**Mus musculus Ctnna1 (Catenin alpha-1) (entries 1 to 254 of 508)**

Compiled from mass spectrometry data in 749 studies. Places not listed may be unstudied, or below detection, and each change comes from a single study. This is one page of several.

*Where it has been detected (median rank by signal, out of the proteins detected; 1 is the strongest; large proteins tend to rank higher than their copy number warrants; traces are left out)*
colon epithelium (Mus musculus with Citrobacter rodentium) — rank 24 of 6300 (1 study)
KP-1 cells — rank 27 of 3600 (1 study)
KPK cells — rank 30 of 3700 (1 study)
colon epithelial cells — rank 84 of 4700 (5 studies, 64 to 130)
liver endothelial cells — rank 84 of 4100 (1 study)
cortical thymic epithelial cells — rank 74 of 2900 (1 study)
distal colon — rank 110 of 6000 (1 study)
glomerular endothelial cells — rank 96 of 4000 (1 study)
iKras PDAC cells — rank 110 of 5100 (1 study)
gastric epithelial cells — rank 110 of 4400 (1 study)
lung fibroblasts — rank 140 of 7100 (1 study)
proximal colon — rank 130 of 5900 (1 study)
liver sinusoidal endothelial cells — rank 150 of 6500 (1 study)
intestinal organoids — rank 120 of 4600 (3 studies, 95 to 730)
forebrain — rank 180 of 7600 (1 study)
intestinal epithelial cells — rank 180 of 7300 (1 study)
lung endothelial cells — rank 69 of 900 (1 study)
skin fibroblasts — rank 170 of 5400 (1 study)
lung — rank 170 of 5000 (21 studies, middle half 110 to 320)
alveolar type 2 cells — rank 160 of 3700 (1 study)
lung tumor — rank 200 of 5500 (1 study)
MH22a cells — rank 230 of 6300 (1 study)
intestinal villus — rank 95 of 1000 (1 study)
cardiac endothelial cells — rank 140 of 2100 (1 study)
cecum — rank 200 of 4200 (1 study)
intestine — rank 250 of 6000 (4 studies, 130 to 430)
glomeruli — rank 320 of 9700 (1 study)
kidney medullary cells — rank 220 of 4200 (1 study)
small intestine epithelium — rank 220 of 4200 (2 studies, 210 to 230)
lens — rank 190 of 3100 (2 studies, 160 to 220)
CLU177 cells — rank 220 of 4100 (1 study)
heart endothelial cells — rank 100 of 820 (1 study)
embryo head — rank 310 of 7400 (1 study)
colonic mucus — rank 140 of 1500 (1 study)
LM3 cells — rank 280 of 5800 (1 study)
heart infarct border zone — rank 210 of 2900 (1 study)
colon absorptive progenitor cells — rank 160 of 1600 (1 study)
intestinal crypt (Paneth cell-enriched) — rank 120 of 1000 (1 study)
pericytes — rank 280 of 5000 (1 study)
colon — rank 230 of 3300 (12 studies, middle half 190 to 300)
head — rank 300 of 5800 (1 study)
bEnd.3 cells — rank 290 of 5300 (2 studies, 110 to 480)
skeletal muscle endothelial cells — rank 120 of 810 (1 study)
colon crypt stem cells — rank 170 of 1600 (1 study)
embryonic stem cells — rank 300 of 5000 (25 studies, middle half 240 to 490)
colon enterocytes — rank 170 of 1500 (1 study)
muscle satellite cells — rank 230 of 2700 (1 study)
gastruloids — rank 320 of 5000 (1 study)
cardiac outflow tract — rank 360 of 6200 (1 study)
back skin — rank 280 of 3600 (1 study)
AML12 cells — rank 300 of 4100 (3 studies, 160 to 450)
granulosa cells — rank 270 of 3200 (1 study)
cortical astrocytes — rank 300 of 3900 (2 studies, 240 to 360)
cerebral microvessels — rank 240 of 2300 (1 study)
GT1-7 cells — rank 300 of 3700 (1 study)
fibroblasts — rank 410 of 6400 (2 studies, 200 to 610)
submandibular gland — rank 320 of 3900 (1 study)
brain endothelial cells — rank 290 of 3100 (7 studies, 52 to 880)
kidney glomerulus — rank 490 of 8800 (1 study)
B16-F10 cells — rank 450 of 7400 (1 study)
pulmonary artery smooth muscle cells — rank 250 of 2200 (1 study)
pancreatic cancer cells — rank 450 of 7100 (1 study)
pluripotent stem cells — rank 450 of 7000 (1 study)
intestinal crypts — rank 330 of 3800 (2 studies, 240 to 420)
reprogrammed hepatocytes — rank 340 of 3800 (1 study)
CGR8 cells — rank 430 of 6000 (1 study)
pancreatic cancer organoids — rank 400 of 5100 (1 study)
anterior presomitic mesoderm — rank 480 of 7500 (1 study)
heart left ventricle — rank 280 of 2500 (8 studies, middle half 180 to 300)
spinal cord neural stem cells — rank 410 of 5400 (1 study)
neocortex — rank 410 of 5100 (1 study)
blastocyst — rank 370 of 4200 (5 studies, 110 to 440)
posterior presomitic mesoderm — rank 490 of 7400 (1 study)
colon secretory progenitor cells — rank 190 of 1100 (1 study)
large intestine — rank 490 of 7300 (1 study)
lacrimal gland — rank 220 of 1500 (1 study)
somites — rank 510 of 7500 (1 study)
podocytes — rank 440 of 5500 (2 studies, 170 to 700)
colon (Mus musculus with Citrobacter rodentium) — rank 400 of 4700 (1 study)
colon tuft cells — rank 170 of 830 (1 study)
left ventricle — rank 420 of 4700 (6 studies, 260 to 830)
type II pneumocytes — rank 250 of 1600 (1 study)
sublingual gland — rank 390 of 3900 (1 study)
jejunum — rank 430 of 4500 (4 studies, 62 to 500)
stomach — rank 570 of 7700 (3 studies, 520 to 600)
heart — rank 380 of 3400 (37 studies, middle half 230 to 460)
mIMCD-3 cells — rank 470 of 5100 (2 studies, 360 to 580)
small cell lung cancer cells — rank 500 of 5700 (1 study)
retinal progenitor cells — rank 450 of 4700 (1 study)
small intestine — rank 520 of 6000 (2 studies, 500 to 540)
right ventricle — rank 460 of 4800 (4 studies, 320 to 920)
diaphragm — rank 530 of 6100 (1 study)
neural stem cells — rank 410 of 3600 (4 studies, 110 to 560)
forepaw — rank 400 of 3500 (1 study)
B16 cells — rank 510 of 5600 (1 study)
RIL-175 cells — rank 300 of 1900 (1 study)
left atrium — rank 500 of 5300 (2 studies, 460 to 540)
kidney — rank 490 of 4800 (28 studies, middle half 370 to 690)
right atrium — rank 540 of 5500 (2 studies, 500 to 580)
abscess interface (Mus musculus with Staphylococcus aureus) — rank 350 of 2200 (1 study)
cardiomyocytes — rank 300 of 1600 (4 studies, 170 to 430)
Paneth cells — rank 510 of 4600 (1 study)
ileum — rank 300 of 1600 (3 studies, 110 to 450)
lung tumor-derived cells — rank 330 of 1800 (1 study)
Paneth cells (Mus musculus with Salmonella enterica) — rank 530 of 4600 (1 study)
neural retina — rank 630 of 6200 (2 studies, 400 to 860)
lung adenocarcinoma cells — rank 600 of 5500 (1 study)
TtT/GF cells — rank 370 of 2000 (1 study)
embryonic cerebral cortex — rank 660 of 6200 (2 studies, 380 to 940)
primary myoblasts — rank 600 of 5000 (2 studies, 260 to 940)
suprachiasmatic nucleus — rank 330 of 1500 (1 study)
skin — rank 440 of 2600 (4 studies, 73 to 470)
circle of Willis — rank 540 of 4000 (1 study)
mesangial cells — rank 510 of 3500 (1 study)
MEF cells — rank 620 of 5100 (1 study)
hepatocytes — rank 630 of 5300 (4 studies, 270 to 1500)
C2C12 cells — rank 680 of 6100 (2 studies, 610 to 750)
tear fluid — rank 320 of 1300 (2 studies)
NCU10K cells — rank 530 of 3600 (1 study)
pancreas — rank 740 of 7000 (3 studies, 340 to 1000)
kidney (Mus musculus with Mouse kidney parvovirus) — rank 410 of 2100 (1 study)
cornea — rank 290 of 1000 (2 studies, 250 to 320)
spermatogonia — rank 780 of 7300 (1 study)
tenocytes — rank 730 of 6200 (1 study)
kidney abscess (Mus musculus with Staphylococcus aureus) — rank 420 of 2100 (1 study)
pancreatic islets — rank 700 of 5700 (6 studies, 400 to 1200)
kidney tubules — rank 740 of 6100 (2 studies, 680 to 810)
embryo — rank 710 of 5400 (2 studies, 220 to 1200)
muscle stem cells — rank 760 of 5900 (2 studies, 630 to 890)
nucleus pulposus — rank 650 of 4300 (1 study)
lung neutrophils — rank 620 of 3800 (1 study)
glomerulus — rank 640 of 4100 (4 studies, 220 to 870)
EpH4 cells — rank 430 of 1800 (1 study)
embryonic fibroblasts — rank 700 of 4800 (26 studies, middle half 500 to 1100)
kidney cortex — rank 420 of 1700 (2 studies, 310 to 540)
spermatocytes — rank 870 of 7000 (1 study)
pancreatic epithelial cells — rank 790 of 5400 (1 study)
mixed forebrain culture — rank 620 of 3300 (1 study)
3T3-L1 adipocytes — rank 590 of 3000 (1 study)
hippocampal slice culture — rank 460 of 1800 (1 study)
middle cerebral artery — rank 360 of 1100 (1 study)
hepatoma cells — rank 1000 of 8600 (1 study)
NIH-3T3 cells — rank 790 of 4900 (7 studies, 310 to 1400)
lymph node fibroblastic reticular cells — rank 610 of 2800 (1 study)
ML-1 cells — rank 970 of 7000 (1 study)
cornea (Mus musculus with Homo sapiens) — rank 340 of 830 (1 study)
primary neurons — rank 1100 of 9200 (1 study)
C2C12 myotubes — rank 720 of 3700 (4 studies, 290 to 1200)
spinal cord stem cell cultures — rank 830 of 4900 (1 study)
liver — rank 800 of 4500 (91 studies, middle half 550 to 1100)
cortico-hippocampal neurons — rank 740 of 3800 (1 study)
mammary tumor cells — rank 630 of 2800 (2 studies, 470 to 790)
cecal submucosal edema — rank 550 of 2100 (1 study)
prostate — rank 680 of 3100 (2 studies, 530 to 820)
calvarial osteoblasts — rank 850 of 4800 (1 study)
subcutaneous adipose tissue — rank 1200 of 8700 (1 study)
retina — rank 690 of 3000 (16 studies, middle half 390 to 910)
astrocytes — rank 1000 of 6800 (2 studies, 310 to 1700)
sciatic nerve — rank 780 of 3900 (4 studies, 220 to 1400)
tail tendon — rank 610 of 2300 (1 study)
aortic root — rank 640 of 2400 (1 study)
Y1 cells — rank 770 of 3400 (1 study)
epididymal white adipose tissue — rank 1000 of 5500 (4 studies, 540 to 1800)
ovary — rank 1100 of 6900 (2 studies, 550 to 1700)
cortical cultures — rank 720 of 2700 (2 studies, 380 to 1100)
trachea — rank 500 of 1300 (1 study)
primary hepatocytes — rank 980 of 4900 (2 studies, 740 to 1200)
thalamus — rank 1300 of 8800 (1 study)
thoracic aorta — rank 1300 of 7900 (1 study)
neural progenitor cells — rank 700 of 2400 (3 studies, 440 to 1600)
renal proximal tubule cells — rank 660 of 2000 (1 study)
lens fiber cells — rank 710 of 2300 (1 study)
spinal cord macrophages — rank 1400 of 8400 (1 study)
peripheral nerve — rank 810 of 2900 (1 study)
late 2-cell embryo — rank 1100 of 5200 (2 studies, 960 to 1300)
intestinal smooth muscle — rank 480 of 960 (1 study)
ileum (Mus musculus with Schistosoma mansoni) — rank 510 of 1100 (1 study)
late 1-cell embryo — rank 1200 of 5200 (2 studies, 920 to 1400)
thymus — rank 1400 of 7900 (2 studies)
cortical neurons (Mus musculus with West Nile virus) — rank 1100 of 4800 (1 study)
blood basophils — rank 1000 of 3700 (1 study)
tendon — rank 900 of 3000 (2 studies, 840 to 960)
muscle — rank 980 of 3500 (2 studies, 510 to 1500)
MII oocytes — rank 1200 of 5200 (3 studies, 1100 to 1400)
spleen — rank 1400 of 7000 (10 studies, middle half 800 to 1600)
frontal cortex — rank 1300 of 5400 (2 studies, 930 to 1600)
morula — rank 700 of 1600 (3 studies, 540 to 1000)
full-grown oocytes — rank 1000 of 3200 (2 studies, 860 to 1200)
brown adipose tissue — rank 1100 of 3800 (12 studies, middle half 650 to 1300)
small mesenteric artery — rank 600 of 1100 (1 study)
1-cell embryo — rank 820 of 2000 (2 studies, 740 to 890)
MPC3 cells — rank 950 of 2500 (1 study)
cecal contents (microbial community with Mus musculus) — rank 800 of 1800 (1 study)
adipose tissue — rank 1500 of 6500 (1 study)
8-cell embryo — rank 940 of 2400 (3 studies, 690 to 1200)
2-cell embryo — rank 820 of 1800 (2 studies, 820 to 830)
gonadal white adipocytes — rank 1700 of 7600 (1 study)
Pfa1 embryonic fibroblasts — rank 860 of 1900 (1 study)
dentate gyrus — rank 1400 of 4700 (1 study)
striatum — rank 1600 of 6100 (6 studies, 850 to 1700)
back skin dermis — rank 860 of 1900 (1 study)
Pfa1 cells — rank 1300 of 4100 (1 study)
MutuDC cells — rank 1600 of 6400 (1 study)
brain — rank 1500 of 5600 (34 studies, middle half 1100 to 2000)
muscle-tendon junction — rank 1200 of 3400 (1 study)
4-cell embryo — rank 930 of 2000 (3 studies, 660 to 1200)
mini-oocytes — rank 1600 of 6000 (1 study)
gonadal adipose tissue — rank 1700 of 6400 (1 study)
ear dermis — rank 930 of 2000 (1 study)
olfactory bulb — rank 1300 of 3600 (3 studies, 970 to 1300)
prefrontal cortex — rank 1600 of 5600 (4 studies, 940 to 2100)
brainstem — rank 1500 of 5000 (2 studies, 1400 to 1600)
cortical GFP-negative cells — rank 1400 of 3900 (2 studies)
mast cells — rank 1800 of 6600 (1 study)
testis — rank 1600 of 5500 (8 studies, middle half 1300 to 1900)
oocytes and preimplantation embryos — rank 1100 of 2600 (1 study)
oocytes — rank 1200 of 2800 (6 studies, 560 to 2700)
aortic arch — rank 990 of 1900 (2 studies, 540 to 1400)
cortical cultures (Mus musculus with Human alphaherpesvirus 1) — rank 1400 of 4100 (1 study)
N9 microglia — rank 1800 of 6300 (1 study)
subcutaneous white adipose tissue — rank 1800 of 6100 (3 studies, 810 to 2800)
hypothalamus — rank 1800 of 6000 (5 studies, 1100 to 3100)
dorsal root ganglion macrophages — rank 1000 of 1900 (1 study)
liver-recruited macrophages — rank 1600 of 4600 (1 study)
sperm — rank 1500 of 4200 (3 studies, 750 to 1600)
superior mesenteric artery — rank 1200 of 2400 (1 study)
alveolar macrophages — rank 1500 of 4000 (1 study)
hippocampal neurons — rank 2100 of 8000 (1 study)
soleus muscle — rank 1700 of 5000 (3 studies, 1500 to 2200)
MIN6 cells — rank 1800 of 5600 (2 studies, 1700 to 2000)
visceral adipose tissue — rank 1900 of 6300 (2 studies, 1300 to 2500)
saliva — rank 1300 of 2700 (1 study)
cytotoxic T cells — rank 2000 of 6600 (5 studies, 1400 to 3300)
aorta — rank 1600 of 4000 (4 studies, 1000 to 2200)
cancer-associated fibroblasts — rank 1900 of 5500 (1 study)
bone marrow-derived dendritic cells — rank 1400 of 3200 (1 study)
LLC cells — rank 1900 of 5500 (1 study)
skeletal muscle — rank 1500 of 3500 (10 studies, middle half 1400 to 1800)
fetal liver HSPCs — rank 1600 of 3800 (1 study)
metaphase II oocytes — rank 1100 of 1600 (1 study)
cerebellum — rank 2000 of 5700 (8 studies, middle half 1600 to 2300)
NSC-34 cells — rank 2200 of 6300 (1 study)
CD8+ T cells — rank 2300 of 6800 (7 studies, 610 to 3700)
hippocampus — rank 1900 of 4800 (29 studies, middle half 1500 to 2300)
Hepa 1-6 cells — rank 2200 of 6100 (2 studies, 1700 to 2600)
cultured microglia — rank 2300 of 7000 (1 study)
cerebral cortex — rank 2000 of 5000 (11 studies, middle half 1400 to 2300)
cortical neurons — rank 2100 of 5500 (7 studies, 1100 to 3900)
immortalized macrophages — rank 2000 of 4900 (1 study)
ventral tegmental area — rank 1700 of 3200 (1 study)
microglia — rank 2300 of 6300 (7 studies, 600 to 4200)
tibialis anterior muscle — rank 1600 of 3000 (1 study)
corpus callosum — rank 2100 of 5100 (2 studies, 1600 to 2700)
neuroblastoma tumor — rank 2800 of 8200 (2 studies, 2100 to 3500)